Title: Chkb – Choline/ethanolamine kinase, Rattus norvegicus

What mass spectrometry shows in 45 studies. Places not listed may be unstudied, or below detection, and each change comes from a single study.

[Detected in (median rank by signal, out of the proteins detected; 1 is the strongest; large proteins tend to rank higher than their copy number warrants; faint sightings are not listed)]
* INS-1E cells [rank 1500 of 10000 (1 study)]
* prostate [rank 1300 of 3900 (1 study)]
* lateral septum [rank 1300 of 3800 (1 study)]
* trigeminal ganglion [rank 1900 of 4800 (1 study)]
* NR8383 cells [rank 1700 of 3600 (2 studies, 710 to 2600)]
* INS-1 832/13 cells [rank 1700 of 3200 (1 study)]
* neurointermediate lobe of pituitary [rank 2600 of 7400 (2 studies, 1900 to 3300)]
* medial prefrontal cortex [rank 2100 of 4500 (1 study)]
* PC12 cells [rank 1700 of 2900 (2 studies, 930 to 2400)]
* oligodendrocyte precursor cells [rank 1900 of 3400 (1 study)]
* cultured neuronal cells [rank 2700 of 6300 (1 study)]
* spinal cord [rank 2700 of 6200 (3 studies, 2500 to 3200)]
* hippocampus [rank 2400 of 5200 (6 studies, 2300 to 3500)]
* frontal cortex [rank 2600 of 5800 (2 studies)]
* cerebellar white matter [rank 2500 of 4900 (1 study)]
* brain [rank 2300 of 3900 (3 studies, 2200 to 3400)]
* medial amygdala [rank 2500 of 4500 (1 study)]
* cerebellum molecular layer [rank 2800 of 5100 (1 study)]
* kidney [rank 3000 of 6200 (4 studies, 1800 to 3400)]
* testis [rank 2500 of 4200 (2 studies, 2000 to 3100)]
* heart left ventricle [rank 2500 of 3900 (1 study)]
* liver [rank 2700 of 4100 (3 studies, 1600 to 3100)]
* heart [rank 2900 of 4500 (4 studies, 2000 to 3000)]
* cortical neurons [rank 2900 of 4700 (1 study)]
* left ventricle [rank 3200 of 5400 (1 study)]
* right atrium [rank 3300 of 5700 (1 study)]
* right ventricle [rank 3200 of 5300 (1 study)]
* submandibular gland [rank 3100 of 4700 (1 study)]
* cardiomyocytes [rank 3400 of 5500 (1 study)]
* left atrium [rank 3500 of 5600 (1 study)]
* kidney tubules [rank 3700 of 5900 (1 study)]
* primitive heart tube [rank 4400 of 7100 (1 study)]
* heart primordium [rank 4600 of 7200 (1 study)]

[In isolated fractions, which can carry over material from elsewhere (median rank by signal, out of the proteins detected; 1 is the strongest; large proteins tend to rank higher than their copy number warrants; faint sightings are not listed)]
* INS-1E cells, cytoplasm [rank 780 of 6800 (1 study)]

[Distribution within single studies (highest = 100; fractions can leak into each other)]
* fractions of INS-1E cells: cytoplasm 100, whole 31, membranes 2, nucleus 2

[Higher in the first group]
* membrane-enriched fraction of rat L6 myoblast cell line differentiated into myotubes; 3 days of differentiation vs undifferentiated myoblasts: 1.3× (n=3)

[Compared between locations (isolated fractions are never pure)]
* Rattus norvegicus INS-1E cells; cytoplasm vs total lysate: 2.1× higher (n=3)
* Rattus norvegicus INS-1E cells; membrane fraction vs total lysate: 16× lower (n=3)
* Rattus norvegicus INS-1E cells; nucleus vs total lysate: 16× lower (n=3)